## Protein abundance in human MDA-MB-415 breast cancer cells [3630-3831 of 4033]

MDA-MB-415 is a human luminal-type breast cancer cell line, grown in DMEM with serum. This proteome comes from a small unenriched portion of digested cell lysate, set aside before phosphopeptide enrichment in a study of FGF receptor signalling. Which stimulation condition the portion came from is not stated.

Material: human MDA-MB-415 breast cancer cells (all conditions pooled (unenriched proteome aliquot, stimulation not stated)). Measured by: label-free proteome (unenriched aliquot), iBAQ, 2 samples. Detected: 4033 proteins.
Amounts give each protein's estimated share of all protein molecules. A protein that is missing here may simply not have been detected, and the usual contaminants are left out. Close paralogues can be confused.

| Rank | Symbol | Share (ppm) | Seen in |
| --- | --- | --- | --- |
| 3630 | ATRX | 2.3 | 2/2 |
| 3631 | MAPK9 | 2.3 | 1/2 |
| 3632 | GTF2E2 | 2.3 | 1/2 |
| 3633 | WNK1 | 2.3 | 2/2 |
| 3634 | MMACHC | 2.3 | 1/2 |
| 3635 | CYB561 | 2.3 | 1/2 |
| 3636 | TP53BP1 | 2.3 | 2/2 |
| 3637 | ERAL1 | 2.3 | 2/2 |
| 3638 | LTN1 | 2.3 | 2/2 |
| 3639 | DNAH9 | 2.3 | 2/2 |
| 3640 | BRAF | 2.3 | 1/2 |
| 3641 | CHD2 | 2.3 | 2/2 |
| 3642 | CCZ1/CCZ1B | 2.3 | 1/2 |
| 3643 | ADAT1 | 2.3 | 1/2 |
| 3644 | SMCHD1 | 2.3 | 2/2 |
| 3645 | DOCK7 | 2.3 | 2/2 |
| 3646 | MUC5AC | 2.3 | 2/2 |
| 3647 | LRWD1 | 2.3 | 2/2 |
| 3648 | IGF2BP2 | 2.3 | 2/2 |
| 3649 | SMARCD2 | 2.3 | 2/2 |
| 3650 | GGA3 | 2.2 | 2/2 |
| 3651 | ULK3 | 2.2 | 2/2 |
| 3652 | SDAD1 | 2.2 | 2/2 |
| 3653 | TANC2 | 2.2 | 2/2 |
| 3654 | VEZF1 | 2.2 | 1/2 |
| 3655 | DDX60 | 2.2 | 2/2 |
| 3656 | PBXIP1 | 2.2 | 2/2 |
| 3657 | BAIAP2L1 | 2.2 | 2/2 |
| 3658 | UBE4B | 2.2 | 2/2 |
| 3659 | SLC12A7 | 2.2 | 2/2 |
| 3660 | MADD | 2.2 | 2/2 |
| 3661 | PRPF18 | 2.2 | 1/2 |
| 3662 | MAP3K11 | 2.2 | 2/2 |
| 3663 | POLRMT | 2.2 | 2/2 |
| 3664 | BICD2 | 2.1 | 1/2 |
| 3665 | RIF1 | 2.1 | 2/2 |
| 3666 | MAPK8/MAPK10 | 2.1 | 2/2 |
| 3667 | DST | 2.1 | 2/2 |
| 3668 | TLK2 | 2.1 | 2/2 |
| 3669 | FNBP4 | 2.1 | 1/2 |
| 3670 | TBC1D4 | 2.1 | 1/2 |
| 3671 | NUP107 | 2.1 | 1/2 |
| 3672 | STK11IP | 2.1 | 2/2 |
| 3673 | INTS1 | 2.1 | 2/2 |
| 3674 | IRF2BPL | 2.1 | 2/2 |
| 3675 | PIKFYVE | 2.1 | 2/2 |
| 3676 | NUSAP1 | 2.1 | 1/2 |
| 3677 | EIF4G3 | 2 | 2/2 |
| 3678 | SLTM | 2 | 1/2 |
| 3679 | HTT | 2 | 2/2 |
| 3680 | VPS33B | 2 | 1/2 |
| 3681 | LPIN3 | 2 | 2/2 |
| 3682 | DPYSL3 | 2 | 1/2 |
| 3683 | GPR108 | 2 | 1/2 |
| 3684 | TACC1 | 2 | 2/2 |
| 3685 | SMARCB1 | 2 | 1/2 |
| 3686 | IRF2BP1 | 2 | 2/2 |
| 3687 | MBNL2 | 2 | 1/2 |
| 3688 | MED12 | 2 | 2/2 |
| 3689 | GDA | 2 | 1/2 |
| 3690 | MARK3 | 2 | 2/2 |
| 3691 | ARID1A | 2 | 2/2 |
| 3692 | TAB1 | 2 | 1/2 |
| 3693 | PRP4K | 2 | 2/2 |
| 3694 | SASH1 | 2 | 1/2 |
| 3695 | VPS41 | 2 | 2/2 |
| 3696 | AQR | 2 | 2/2 |
| 3697 | WASHC2A | 1.9 | 2/2 |
| 3698 | WDHD1 | 1.9 | 2/2 |
| 3699 | MFAP1 | 1.9 | 1/2 |
| 3700 | LAMB1 | 1.9 | 2/2 |
| 3701 | TMLHE | 1.9 | 1/2 |
| 3702 | STAU2 | 1.9 | 1/2 |
| 3703 | KIF16B | 1.9 | 1/2 |
| 3704 | ZRANB2 | 1.9 | 1/2 |
| 3705 | MRPL10 | 1.9 | 1/2 |
| 3706 | USP48 | 1.9 | 2/2 |
| 3707 | DLGAP4 | 1.9 | 2/2 |
| 3708 | TRAPPC12 | 1.9 | 1/2 |
| 3709 | MTA3 | 1.9 | 1/2 |
| 3710 | BAG2 | 1.9 | 2/2 |
| 3711 | ITCH | 1.9 | 1/2 |
| 3712 | ADNP | 1.9 | 2/2 |
| 3713 | MICAL1 | 1.9 | 2/2 |
| 3714 | PCID2 | 1.8 | 1/2 |
| 3715 | FRYL | 1.8 | 2/2 |
| 3716 | CYFIP2 | 1.8 | 2/2 |
| 3717 | RPS6KA4 | 1.8 | 1/2 |
| 3718 | VPS52 | 1.8 | 2/2 |
| 3719 | SUOX | 1.8 | 2/2 |
| 3720 | IGF1R | 1.8 | 2/2 |
| 3721 | TOM1L2 | 1.8 | 2/2 |
| 3722 | SELENOS | 1.8 | 2/2 |
| 3723 | FAAH | 1.8 | 2/2 |
| 3724 | SART1 | 1.8 | 1/2 |
| 3725 | ANKS1A | 1.8 | 2/2 |
| 3726 | YLPM1 | 1.8 | 2/2 |
| 3727 | PPM1B | 1.8 | 1/2 |
| 3728 | GNAO1 | 1.8 | 2/2 |
| 3729 | DNAAF10 | 1.8 | 2/2 |
| 3730 | OXSM | 1.8 | 1/2 |
| 3731 | ALG3 | 1.7 | 1/2 |
| 3732 | KCTD15 | 1.7 | 1/2 |
| 3733 | SON | 1.7 | 2/2 |
| 3734 | KDM5C/KDM5D | 1.7 | 2/2 |
| 3735 | DENND4C | 1.7 | 2/2 |
| 3736 | PHACTR4 | 1.7 | 2/2 |
| 3737 | MAGI3 | 1.7 | 2/2 |
| 3738 | DAGLB | 1.7 | 1/2 |
| 3739 | MRPL40 | 1.7 | 1/2 |
| 3740 | PDPK1/PDPK2P | 1.7 | 1/2 |
| 3741 | PPIP5K1 | 1.7 | 2/2 |
| 3742 | ANAPC1 | 1.7 | 2/2 |
| 3743 | SSH2 | 1.7 | 1/2 |
| 3744 | PTPRA | 1.7 | 1/2 |
| 3745 | TTC17 | 1.7 | 1/2 |
| 3746 | CBL | 1.7 | 2/2 |
| 3747 | DMAC2L | 1.7 | 1/2 |
| 3748 | STX6 | 1.7 | 2/2 |
| 3749 | VGLL4 | 1.7 | 1/2 |
| 3750 | CUX1 | 1.6 | 2/2 |
| 3751 | ZSWIM8 | 1.6 | 2/2 |
| 3752 | KIFC1 | 1.6 | 2/2 |
| 3753 | NRP1 | 1.6 | 1/2 |
| 3754 | DHRS4/DHRS4L2 | 1.6 | 1/2 |
| 3755 | STAT5B/STAT5A | 1.6 | 2/2 |
| 3756 | MARK2 | 1.6 | 1/2 |
| 3757 | DCAF1 | 1.6 | 2/2 |
| 3758 | BAG1 | 1.6 | 1/2 |
| 3759 | HECTD1 | 1.6 | 2/2 |
| 3760 | AMOT | 1.6 | 1/2 |
| 3761 | NDUFB6 | 1.6 | 1/2 |
| 3762 | LAD1 | 1.6 | 1/2 |
| 3763 | SORL1 | 1.6 | 2/2 |
| 3764 | DDI2 | 1.6 | 1/2 |
| 3765 | HEATR6 | 1.6 | 1/2 |
| 3766 | LMCD1 | 1.5 | 1/2 |
| 3767 | PCM1 | 1.5 | 1/2 |
| 3768 | DNAJC21 | 1.5 | 1/2 |
| 3769 | AGPAT5 | 1.5 | 2/2 |
| 3770 | TSC22D4 | 1.5 | 1/2 |
| 3771 | DCAF5 | 1.5 | 2/2 |
| 3772 | ASH2L | 1.5 | 1/2 |
| 3773 | TBC1D1 | 1.5 | 2/2 |
| 3774 | MED17 | 1.5 | 1/2 |
| 3775 | RIOK1 | 1.5 | 1/2 |
| 3776 | MPZL1 | 1.5 | 1/2 |
| 3777 | ACSS3 | 1.5 | 1/2 |
| 3778 | PBLD | 1.5 | 1/2 |
| 3779 | TCP11L1 | 1.5 | 1/2 |
| 3780 | KANK2 | 1.5 | 2/2 |
| 3781 | CCNO | 1.5 | 1/2 |
| 3782 | LYN | 1.5 | 1/2 |
| 3783 | MTMR6 | 1.5 | 2/2 |
| 3784 | TRIP12 | 1.5 | 2/2 |
| 3785 | PIK3C3 | 1.4 | 1/2 |
| 3786 | ADGRE5 | 1.4 | 1/2 |
| 3787 | BRAT1 | 1.4 | 1/2 |
| 3788 | NUP188 | 1.4 | 1/2 |
| 3789 | HECTD4 | 1.4 | 2/2 |
| 3790 | ATF7IP | 1.4 | 2/2 |
| 3791 | ARHGEF10 | 1.4 | 2/2 |
| 3792 | VPS18 | 1.4 | 1/2 |
| 3793 | PPP6R1 | 1.4 | 1/2 |
| 3794 | RAD17 | 1.4 | 2/2 |
| 3795 | TASOR2 | 1.4 | 2/2 |
| 3796 | UBR7 | 1.4 | 1/2 |
| 3797 | VPS39 | 1.4 | 2/2 |
| 3798 | OLFM4 | 1.4 | 1/2 |
| 3799 | ACOT11 | 1.4 | 2/2 |
| 3800 | LRCH3 | 1.4 | 1/2 |
| 3801 | MAP1B | 1.4 | 1/2 |
| 3802 | SLC6A15 | 1.3 | 1/2 |
| 3803 | TRIOBP | 1.3 | 1/2 |
| 3804 | MYO5B | 1.3 | 2/2 |
| 3805 | PTPRK | 1.3 | 2/2 |
| 3806 | UNC13D | 1.3 | 2/2 |
| 3807 | CHML | 1.3 | 1/2 |
| 3808 | NOP14 | 1.3 | 2/2 |
| 3809 | NOP2 | 1.3 | 1/2 |
| 3810 | DHX57 | 1.3 | 2/2 |
| 3811 | ZYX | 1.3 | 1/2 |
| 3812 | ARMC8 | 1.3 | 2/2 |
| 3813 | SLC25A46 | 1.3 | 1/2 |
| 3814 | FTSJ3 | 1.3 | 1/2 |
| 3815 | CHEK1 | 1.3 | 2/2 |
| 3816 | DDHD1 | 1.3 | 2/2 |
| 3817 | NIPBL | 1.3 | 2/2 |
| 3818 | MTCL2 | 1.3 | 2/2 |
| 3819 | SBNO1 | 1.3 | 1/2 |
| 3820 | IRS4 | 1.3 | 1/2 |
| 3821 | GATAD2A | 1.3 | 2/2 |
| 3822 | PUM1 | 1.2 | 1/2 |
| 3823 | KANK3 | 1.2 | 1/2 |
| 3824 | ANKRD28 | 1.2 | 2/2 |
| 3825 | ANKLE2 | 1.2 | 2/2 |
| 3826 | MOCS3 | 1.2 | 1/2 |
| 3827 | KNTC1 | 1.2 | 2/2 |
| 3828 | EVPL | 1.2 | 2/2 |
| 3829 | CES2/CES4A/ACHE | 1.2 | 1/2 |
| 3830 | ITPK1 | 1.2 | 1/2 |
| 3831 | LGALS8 | 1.2 | 1/2 |